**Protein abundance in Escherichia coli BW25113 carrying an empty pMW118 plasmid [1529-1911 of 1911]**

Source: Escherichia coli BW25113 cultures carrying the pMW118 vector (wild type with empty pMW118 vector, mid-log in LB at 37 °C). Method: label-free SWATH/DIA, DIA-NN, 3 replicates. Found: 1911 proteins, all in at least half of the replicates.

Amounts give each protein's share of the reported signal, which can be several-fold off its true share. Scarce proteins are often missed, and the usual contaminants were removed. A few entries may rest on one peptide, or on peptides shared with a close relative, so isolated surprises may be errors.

* xseA [P04994]; 23 ppm
* curA [P76113]; 23 ppm
* holC [P28905]; 23 ppm
* nlpI [P0AFB1]; 23 ppm
* csdE [P0AGF2]; 23 ppm
* epmC [P76938]; 23 ppm
* yfcH [P77775]; 23 ppm
* gss [P0AES0]; 23 ppm
* dxr [P45568]; 23 ppm
* mntR [P0A9F1]; 23 ppm
* rpiB [P37351]; 23 ppm
* sdiA [P07026]; 23 ppm
* ilvN [P0ADF8]; 23 ppm
* rbsC [P0AGI1]; 23 ppm
* cpxA [P0AE82]; 23 ppm
* rspR [P0ACM2]; 23 ppm
* hybA [P0AAJ8]; 23 ppm
* yidR [P31455]; 22 ppm
* ypfJ [P64429]; 22 ppm
* yrfG [P64636]; 22 ppm
* cobT [P36562]; 22 ppm
* yqeG [P63340]; 22 ppm
* rluA [P0AA37]; 22 ppm
* lpxB [P10441]; 22 ppm
* paeA [P0AE45]; 22 ppm
* mnmC [P77182]; 21 ppm
* menI [P77781]; 21 ppm
* cca [P06961]; 21 ppm
* rluE [P75966]; 21 ppm
* argH [P11447]; 21 ppm
* nudC [P32664]; 21 ppm
* nupG [P0AFF4]; 21 ppm
* fumD [P0ACX5]; 21 ppm
* yciC [P21365]; 21 ppm
* dgoR [P31460]; 21 ppm
* hcxB [P30178]; 21 ppm
* dinI [P0ABR1]; 21 ppm
* sfsA [P0A823]; 21 ppm
* rarA [P0AAZ4]; 20 ppm
* moeB [P12282]; 20 ppm
* cedA [P0AE60]; 20 ppm
* nuoN [P0AFF0]; 20 ppm
* uidR [P0ACT6]; 20 ppm
* nadD [P0A752]; 20 ppm
* dusC [P33371]; 20 ppm
* coaE [P0A6I9]; 20 ppm
* gcvA [P0A9F6]; 20 ppm
* fadE [Q47146]; 20 ppm
* ggaR [P0ACM5]; 20 ppm
* hybO [P69741]; 20 ppm
* narX [P0AFA2]; 20 ppm
* amiA [P36548]; 20 ppm
* yicH [P31433]; 20 ppm
* ycgN [P0A8L5]; 20 ppm
* eutB [P0AEJ6]; 20 ppm
* purN [P08179]; 20 ppm
* amiC [P63883]; 20 ppm
* mutT [P08337]; 20 ppm
* nudB [P0AFC0]; 20 ppm
* nlpA [P04846]; 19 ppm
* tdcF [P0AGL2]; 19 ppm
* yafJ [Q47147]; 19 ppm
* fadB [P21177]; 19 ppm
* rpiR [P0ACS7]; 19 ppm
* waaG [P25740]; 19 ppm
* rseA [P0AFX7]; 19 ppm
* dauA [P0AFR2]; 19 ppm
* sufA [P77667]; 19 ppm
* ygiQ [Q46861]; 19 ppm
* dmsD [P69853]; 19 ppm
* yiiS [P32162]; 19 ppm
* ldcA [P76008]; 18 ppm
* yfeD [P27238]; 18 ppm, seen in 2 of 3
* msyB [P25738]; 18 ppm, seen in 2 of 3
* btuR [P0A9H5]; 18 ppm
* yfgJ [P76575]; 18 ppm
* sufB [P77522]; 18 ppm
* holD [P28632]; 18 ppm
* pabB [P05041]; 18 ppm
* yddM [P67699]; 18 ppm
* recG [P24230]; 18 ppm
* dnaE [P10443]; 18 ppm
* ravA [P31473]; 18 ppm
* hisA [P10371]; 18 ppm
* anmK [P77570]; 18 ppm
* yiiQ [P32160]; 18 ppm
* waaC [P24173]; 18 ppm
* metC [P06721]; 18 ppm
* waaJ [P27129]; 18 ppm
* tcyN [P37774]; 18 ppm
* yjdJ [P39274]; 18 ppm, seen in 2 of 3
* rsmJ [P68567]; 18 ppm
* rimI [P0A944]; 18 ppm
* yoaB [P0AEB7]; 18 ppm, seen in 2 of 3
* yqeF [Q46939]; 18 ppm
* birA [P06709]; 18 ppm
* tatD [P27859]; 18 ppm
* leuC [P0A6A6]; 18 ppm
* ubiX [P0AG03]; 18 ppm
* ruvC [P0A814]; 18 ppm
* dcm [P0AED9]; 18 ppm
* yrbL [P64610]; 18 ppm
* ydgJ [P77376]; 18 ppm
* tusA [P0A890]; 17 ppm
* dgkA [P0ABN1]; 17 ppm
* cpxP [P0AE85]; 17 ppm
* zur [P0AC51]; 17 ppm
* csiE [P54901]; 17 ppm
* tdcD [P11868]; 17 ppm
* mutM [P05523]; 17 ppm
* mltB [P41052]; 17 ppm
* hybD [P37182]; 17 ppm
* uppP [P60932]; 17 ppm
* prkB [P0AEX5]; 17 ppm
* mltG [P28306]; 17 ppm
* pyrE [P0A7E3]; 17 ppm
* letB [P76272]; 17 ppm
* fhuA [P06971]; 17 ppm
* yacC [P0AA95]; 16 ppm
* potC [P0AFK6]; 16 ppm, seen in 2 of 3
* ygjH [P42589]; 16 ppm, seen in 2 of 3
* glnE [P30870]; 16 ppm
* waaP [P25741]; 16 ppm
* dppF [P37313]; 16 ppm
* mmuM [Q47690]; 16 ppm
* htrL [P25666]; 16 ppm
* mqsA [Q46864]; 16 ppm
* tdcG [P42630]; 16 ppm
* gsiA [P75796]; 16 ppm
* basR [P30843]; 16 ppm
* wecF [P56258]; 16 ppm
* poxB [P07003]; 16 ppm
* pdxI [P25906]; 16 ppm
* gltL [P0AAG3]; 16 ppm
* clsA [P0A6H8]; 16 ppm
* gntK [P46859]; 16 ppm, seen in 2 of 3
* lsrR [P76141]; 16 ppm
* yacL [P0A8E5]; 16 ppm
* yaiI [P0A8D3]; 16 ppm
* fecE [P15031]; 15 ppm
* gntT [P39835]; 15 ppm
* ynhG [P76193]; 15 ppm
* pspB [P0AFM9]; 15 ppm
* lapB [P0AB58]; 15 ppm
* ycjX [P76046]; 15 ppm
* mutL [P23367]; 15 ppm
* dppD [P0AAG0]; 15 ppm, seen in 2 of 3
* yghU [Q46845]; 15 ppm
* lapA [P0ACV4]; 15 ppm
* acpS [P24224]; 15 ppm
* barA [P0AEC5]; 15 ppm
* pxpC [P75745]; 15 ppm
* nikR [P0A6Z6]; 15 ppm
* sad [P76149]; 15 ppm
* gcvR [P0A9I3]; 15 ppm
* tusB [P45530]; 15 ppm
* tamB [P39321]; 15 ppm
* argD [P18335]; 15 ppm
* ydiK [P0AFS7]; 14 ppm
* dinJ [Q47150]; 14 ppm
* yghA [P0AG84]; 14 ppm
* epmB [P39280]; 14 ppm
* modF [P31060]; 14 ppm
* cmoM [P36566]; 14 ppm
* topB [P14294]; 14 ppm
* yegH [P76389]; 14 ppm
* dam [P0AEE8]; 14 ppm, seen in 2 of 3
* fadA [P21151]; 14 ppm, seen in 2 of 3
* rsxB [P77223]; 14 ppm
* metE [P25665]; 14 ppm
* ygbI [P52598]; 14 ppm, seen in 2 of 3
* artJ [P30860]; 14 ppm, seen in 2 of 3
* garL [P23522]; 14 ppm
* allE [P75713]; 14 ppm
* lptC [P0ADV9]; 14 ppm, seen in 2 of 3
* ycbB [P22525]; 14 ppm
* insC1/insC2/insC3/… [P0CF40]; 14 ppm, seen in 2 of 3
* tonB [P02929]; 13 ppm
* tilS [P52097]; 13 ppm
* prlF [P15373]; 13 ppm
* ytfQ [P39325]; 13 ppm, seen in 2 of 3
* panE [P0A9J4]; 13 ppm
* fepB [P0AEL6]; 13 ppm
* dusB [P0ABT5]; 13 ppm
* srkA [P0C0K3]; 13 ppm, seen in 2 of 3
* ugpQ [P10908]; 13 ppm
* aroL [P0A6E1]; 13 ppm, seen in 2 of 3
* folM [P0AFS3]; 13 ppm
* yfeC [P0AD37]; 13 ppm
* ampD [P13016]; 13 ppm
* priB [P07013]; 13 ppm, seen in 2 of 3
* fimC [P31697]; 13 ppm
* tdcC [P0AAD8]; 13 ppm
* deoR [P0ACK5]; 13 ppm
* menD [P17109]; 13 ppm
* ybfE [P0AAU7]; 13 ppm
* yjbD [P32685]; 13 ppm
* treR [P36673]; 12 ppm
* envZ [P0AEJ4]; 12 ppm, seen in 2 of 3
* helD [P15038]; 12 ppm
* ysgA [P56262]; 12 ppm, seen in 2 of 3
* panF [P16256]; 12 ppm
* thiD [P76422]; 12 ppm
* livJ [P0AD96]; 12 ppm, seen in 2 of 3
* yfaE [P0ABW3]; 12 ppm
* yfhH [P37767]; 12 ppm
* iclR [P16528]; 12 ppm
* ybaQ [P0A9T6]; 12 ppm
* mdtK [P37340]; 12 ppm
* ydcI [P77171]; 12 ppm
* yfiC [P31825]; 12 ppm
* syd [P0A8U0]; 12 ppm
* rssA [P0AFR0]; 12 ppm
* mepM [P0AFS9]; 12 ppm
* yegU [P76418]; 12 ppm
* nfi [P68739]; 12 ppm
* mngR [P13669]; 12 ppm
* menE [P37353]; 12 ppm
* acpT [P37623]; 12 ppm
* uvrC [P0A8G0]; 12 ppm
* sbcD [P0AG76]; 12 ppm
* lpxK [P27300]; 11 ppm
* purK [P09029]; 11 ppm
* metB [P00935]; 11 ppm
* glpE [P0A6V5]; 11 ppm, seen in 2 of 3
* hslR [P0ACG8]; 11 ppm
* dnaQ [P03007]; 11 ppm
* yobH [Q2MB16]; 11 ppm, seen in 2 of 3
* yhhA [P0ADX7]; 11 ppm
* yraR [P45469]; 11 ppm, seen in 2 of 3
* iaaA [P37595]; 11 ppm
* yiaJ [P37671]; 11 ppm
* menF [P38051]; 11 ppm
* priA [P17888]; 11 ppm
* mazF [P0AE70]; 11 ppm
* fadI [P76503]; 11 ppm
* ebgR [P06846]; 11 ppm
* agaV [P42904]; 10 ppm
* nudK [P37128]; 10 ppm
* yihM [P32134]; 10 ppm, seen in 2 of 3
* yeaG [P0ACY3]; 10 ppm
* ypdB [P0AE39]; 10 ppm
* yniB [P76208]; 10 ppm
* preA [P25889]; 10 ppm, seen in 2 of 3
* cirA [P17315]; 10 ppm
* hisP [P07109]; 10 ppm, seen in 2 of 3
* sbp [P0AG78]; 10 ppm
* mdlB [P0AAG5]; 10 ppm
* yfbR [P76491]; 10 ppm, seen in 2 of 3
* mltC [P0C066]; 9.9 ppm, seen in 2 of 3
* murJ [P0AF16]; 9.8 ppm, seen in 2 of 3
* flgM [P0AEM4]; 9.7 ppm
* xerD [P0A8P8]; 9.7 ppm, seen in 2 of 3
* yigZ [P27862]; 9.7 ppm
* fadH [P42593]; 9.7 ppm
* eutC [P19636]; 9.7 ppm
* pabC [P28305]; 9.7 ppm
* tag [P05100]; 9.7 ppm, seen in 2 of 3
* ymgD [P0AB46]; 9.6 ppm
* yheT [P45524]; 9.6 ppm
* btuF [P37028]; 9.6 ppm, seen in 2 of 3
* cvrA [P76007]; 9.6 ppm
* ycjF [P0A8R7]; 9.5 ppm
* yebF [P33219]; 9.4 ppm, seen in 2 of 3
* yaiW [P77562]; 9.4 ppm, seen in 2 of 3
* cyaA [P00936]; 9.4 ppm, seen in 2 of 3
* kduD [P37769]; 9.4 ppm
* malI [P18811]; 9.4 ppm, seen in 2 of 3
* yqhC [Q46855]; 9.3 ppm, seen in 2 of 3
* mdtA [P76397]; 9.3 ppm
* xerC [P0A8P6]; 9.3 ppm, seen in 2 of 3
* lsrF [P76143]; 9.3 ppm
* yibQ [P37691]; 9.3 ppm
* hspQ [P0AB20]; 9.2 ppm, seen in 2 of 3
* ulaR [P0A9W0]; 9.2 ppm
* yqjK [Q47710]; 9 ppm, seen in 2 of 3
* envC [P37690]; 9 ppm
* creB [P08368]; 8.8 ppm, seen in 2 of 3
* ydhJ [P76185]; 8.8 ppm
* yghB [P0AA60]; 8.8 ppm, seen in 2 of 3
* tusD [P45532]; 8.6 ppm
* rpoH [P0AGB3]; 8.5 ppm
* fsaA [P78055]; 8.5 ppm
* yhfZ [P45552]; 8.4 ppm
* selO [P77649]; 8.4 ppm
* acrR [P0ACS9]; 8.4 ppm, seen in 2 of 3
* yojI [P33941]; 8.3 ppm, seen in 2 of 3
* lacA [P07464]; 8.3 ppm, seen in 2 of 3
* nrfA [P0ABK9]; 8.3 ppm, seen in 2 of 3
* ycfS [P75954]; 8.3 ppm, seen in 2 of 3
* uacR [Q46802]; 8.3 ppm, seen in 2 of 3
* sapF [P0AAH8]; 8.3 ppm, seen in 2 of 3
* ubiA [P0AGK1]; 8.3 ppm
* rppH [P0A776]; 8.2 ppm, seen in 2 of 3
* ccmH [P0ABM9]; 8.2 ppm, seen in 2 of 3
* yniA [P77739]; 8.2 ppm
* nhaR [P0A9G2]; 8.2 ppm
* treA [P13482]; 8.1 ppm, seen in 2 of 3
* otsA [P31677]; 8.1 ppm
* astC [P77581]; 8 ppm
* ybaM [P45807]; 7.9 ppm
* recD [P04993]; 7.9 ppm
* ybjL [P60869]; 7.9 ppm, seen in 2 of 3
* puuR [P0A9U6]; 7.9 ppm, seen in 2 of 3
* yafV [Q47679]; 7.8 ppm
* macA [P75830]; 7.8 ppm, seen in 2 of 3
* rcnR [P64530]; 7.7 ppm
* ampE [P0AE14]; 7.7 ppm, seen in 2 of 3
* ybdF [P0AAT2]; 7.6 ppm, seen in 2 of 3
* pheP [P24207]; 7.6 ppm
* hemA [P0A6X1]; 7.6 ppm
* idnO [P0A9P9]; 7.6 ppm, seen in 2 of 3
* yjbQ [P0AF48]; 7.6 ppm, seen in 2 of 3
* znuC [P0A9X1]; 7.5 ppm, seen in 2 of 3
* fhuC [P07821]; 7.5 ppm
* yeiE [P0ACR4]; 7.4 ppm
* hda [P69931]; 7.2 ppm, seen in 2 of 3
* hemF [P36553]; 7.2 ppm, seen in 2 of 3
* nei [P50465]; 7.2 ppm
* mutY [P17802]; 7.1 ppm, seen in 2 of 3
* hrpB [P37024]; 7 ppm
* gluQ [P27305]; 6.9 ppm
* dbpA [P21693]; 6.9 ppm, seen in 2 of 3
* arsC [P0AB96]; 6.9 ppm, seen in 2 of 3
* ftsB [P0A6S5]; 6.8 ppm
* ychJ [P37052]; 6.8 ppm, seen in 2 of 3
* rbbA [P37624]; 6.6 ppm
* ygdG [P38506]; 6.5 ppm, seen in 2 of 3
* ymjA [P0ACV8]; 6.5 ppm
* yejG [P0AD21]; 6.4 ppm, seen in 2 of 3
* yicN [P0ADL3]; 6.3 ppm, seen in 2 of 3
* yoaE [P0AEC0]; 6.2 ppm
* nikD [P33593]; 6.2 ppm, seen in 2 of 3
* ycjW [P77615]; 6.2 ppm, seen in 2 of 3
* tatC [P69423]; 6.2 ppm
* aldB [P37685]; 6.1 ppm, seen in 2 of 3
* fetB [P77307]; 6 ppm, seen in 2 of 3
* fdhD [P32177]; 6 ppm, seen in 2 of 3
* zntR [P0ACS5]; 6 ppm, seen in 2 of 3
* bisC [P20099]; 6 ppm, seen in 2 of 3
* nikE [P33594]; 5.9 ppm, seen in 2 of 3
* dmsB [P18776]; 5.9 ppm
* intF [P71298]; 5.8 ppm, seen in 2 of 3
* hemD [P09126]; 5.7 ppm, seen in 2 of 3
* yfjD [P37908]; 5.7 ppm, seen in 2 of 3
* dpiA [P0AEF4]; 5.7 ppm, seen in 2 of 3
* dgcJ [P76237]; 5.6 ppm, seen in 2 of 3
* tusC [P45531]; 5.6 ppm, seen in 2 of 3
* ymdB [P0A8D6]; 5.5 ppm, seen in 2 of 3
* flk [P15286]; 5.5 ppm, seen in 2 of 3
* sufD [P77689]; 5.4 ppm, seen in 2 of 3
* torR [P38684]; 5.2 ppm
* ypeB [P0AD40]; 4.9 ppm
* pspF [P37344]; 4.7 ppm, seen in 2 of 3
* tdcA [P0ACQ7]; 4.6 ppm, seen in 2 of 3
* galS [P25748]; 4.6 ppm, seen in 2 of 3
* nadK [P0A7B3]; 4.6 ppm
* yccX [P0AB65]; 4.5 ppm, seen in 2 of 3
* rcsC [P0DMC5]; 4.4 ppm, seen in 2 of 3
* bhsA [P0AB40]; 4.2 ppm
* ygeA [P03813]; 4.1 ppm, seen in 2 of 3
* cusR [P0ACZ8]; 4.1 ppm
* dicA [P06966]; 4.1 ppm, seen in 2 of 3
* mepA [P0C0T5]; 4 ppm
* patZ [P76594]; 4 ppm, seen in 2 of 3
* glnD [P27249]; 3.8 ppm
* eutM [P0ABF4]; 3.8 ppm, seen in 2 of 3
* ydjL [P77539]; 3.8 ppm, seen in 2 of 3
* psiF [P0AFM4]; 3.8 ppm
* adeP [P31466]; 3.7 ppm
* smrA [P76053]; 3.7 ppm, seen in 2 of 3
* apbE [P0AB85]; 3.5 ppm, seen in 2 of 3
* yidE [P60872]; 3.4 ppm
* hisI [P06989]; 3.4 ppm, seen in 2 of 3
* gltK [P0AER5]; 3.3 ppm
* yhhW [P46852]; 3 ppm, seen in 2 of 3
* rnhA [P0A7Y4]; 3 ppm, seen in 2 of 3
* glrR [P0AFU4]; 3 ppm, seen in 2 of 3
* wbbL [P36667]; 3 ppm
* yobD [P67601]; 2.8 ppm
* qseB [P52076]; 2 ppm, seen in 2 of 3
* glaH [P76621]; 1.9 ppm, seen in 2 of 3
* yheU [P67624]; 0.63 ppm, seen in 2 of 3